## Negative-ion metabolites in canine MDCK kidney epithelial cells

MDCK cells are a canine kidney epithelial line that grows primary cilia. These control cells were the reference for lines in which Exoc5, an exocyst component needed to build cilia, was knocked down, mutated or overexpressed. This panel captures acidic compounds such as free fatty acids, organic acids and coenzyme A species.

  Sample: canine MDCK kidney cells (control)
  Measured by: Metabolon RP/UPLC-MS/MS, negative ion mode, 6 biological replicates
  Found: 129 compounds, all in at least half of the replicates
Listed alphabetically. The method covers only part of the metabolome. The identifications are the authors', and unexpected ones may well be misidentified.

Metabolite	Seen in
1-Carboxyethylphenylalanine	6/6
1-Carboxyethylvaline	6/6
16-Hydroxypalmitic acid	6/6
2'-Deoxyuridine	6/6
2'-O-Methyluridine	3/6
2,3-Dihydroxy-5-methylthio-4-pentenoic acid (tentative)	6/6
2,3-Diphosphoglyceric acid	6/6
2-Hydroxyarachidic acid (tentative)	6/6
2-Hydroxybehenic acid	6/6
2-Hydroxyoleic acid	6/6
2-Hydroxypalmitic acid	6/6
2-Hydroxystearic acid	6/6
2-Methylcitric acid or Homocitric acid	6/6
3'-Dephospho-acetyl-CoA	5/6
3-Hydroxy-2-ethylpropionic acid	4/6
3-Hydroxyhexanoic acid	3/6
3-Hydroxyisovaleric acid	6/6
3-Hydroxystearic acid	6/6
3-Methyl-2-oxopentanoic acid	6/6
4-Hydroxyphenylacetic acid	3/6
4-Hydroxyphenyllactic acid	6/6
4-Methyl-2-oxopentanoic acid	6/6
Acetyl-CoA	6/6
Aconitic acid	6/6
Adenylosuccinic acid	6/6
Benzoic acid	6/6
beta-Citrylglutamic acid	6/6
Biopterin	6/6
cAMP	6/6
Citric acid	6/6
CoA	6/6
Cysteinesulfinic acid	6/6
Deoxyguanosine	6/6
Deoxyinosine	6/6
Dephospho-CoA	6/6
DHA	6/6
dTMP	6/6
EPA	6/6
FA 14:1	6/6
FA 16:2	6/6
FA 17:0	6/6
FA 17:1	6/6
FA 18:3	6/6
FA 19:0	6/6
FA 19:1	6/6
FA 20:0	6/6
FA 20:1	6/6
FA 20:2	6/6
FA 20:3	6/6
FA 22:1	6/6
FA 22:2	6/6
FA 22:3 (tentative)	6/6
FA 22:4	6/6
FA 22:5	6/6
FA 24:6	6/6
FA 6:0	4/6
FA 7:0	3/6
FA 8:0	6/6
FAD	6/6
Glycerol	6/6
Guanosine	6/6
Hexadecanedioic acid	5/6
Hippuric acid	6/6
Histidine	6/6
Hypoxanthine	6/6
Indolelactic acid	5/6
Inosine	6/6
Isoleucylglycine	6/6
Linoleic acid	6/6
LPC 0:0/16:0 (tentative)	6/6
LPC 16:1 (tentative)	5/6
LPE 18:0 (tentative)	6/6
LPG 16:0 (tentative)	6/6
LPG 18:0	5/6
LPI 16:0 (tentative)	6/6
LPI 18:2 (tentative)	6/6
Malic acid	6/6
MG 14:0	6/6
MG 15:0	6/6
MG 16:0	6/6
MG 16:1 (tentative)	6/6
MG 17:0	6/6
MG 17:1 (tentative)	6/6
MG 18:1	6/6
MG 18:2	6/6
MG 18:3	3/6
MG 20:3	6/6
MG 20:4	6/6
MG 20:5 (tentative)	6/6
MG 22:6	6/6
MG 22:6 (tentative)	6/6
Myristic acid	6/6
N-Acetylalanine	6/6
N-Acetylaspartylglutamic acid	6/6
N-Acetylmethionine	6/6
N-Acetylthreonine	6/6
N-Acetylvaline	5/6
N-delta-Acetylornithine	6/6
N-Formylkynurenine	6/6
N-Formylmethionine	6/6
N6-Acetyllysine	6/6
NAD+	6/6
Nervonic acid (tentative)	6/6
Nonadecanoic acid	6/6
O-Sulfotyrosine	6/6
Octadecenedioic acid	3/6
Oleic acid or Vaccenic acid	6/6
Palmitic acid	6/6
Palmitoleic acid	6/6
Pentadecanoic acid	6/6
Phenol sulfate	6/6
Phenyllactic acid	6/6
Phosphoenolpyruvic acid	6/6
Phosphopantetheine	6/6
Prostaglandin F2alpha	6/6
Pseudouridine	6/6
Pyroglutamic acid	6/6
S-Adenosylhomocysteine	6/6
S-Methylcysteine	6/6
Stearic acid	6/6
Sulfate (tentative)	6/6
Taurochenodeoxycholic acid	6/6
Thymidine	6/6
Thymine	6/6
Tyrosylglycine	6/6
UDP-glucuronic acid	6/6
Uridine	6/6
Xanthosine	6/6
Xanthosine 5'-monophosphate	6/6

Free fatty acids of many chain lengths and a series of monoacylglycerols make up a large part of the list. Acetyl-CoA, CoA and its precursors appear with the citric acid cycle intermediates citrate, aconitate and malate, and N-formylkynurenine represents the first step of tryptophan breakdown.